Uncharacterized protein (LOC100778205) in Glycine max

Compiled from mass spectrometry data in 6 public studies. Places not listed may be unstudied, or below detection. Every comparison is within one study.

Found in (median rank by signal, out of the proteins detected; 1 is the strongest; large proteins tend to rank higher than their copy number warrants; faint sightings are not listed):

radicle; rank 46 of 3100 (1 study)
root; rank 88 of 5500 (1 study)
leaf; rank 120 of 4500 (2 studies)
miso (microbial community with Glycine max); rank 87 of 1200 (1 study)
alternative protein food; rank 180 of 4300 (1 study)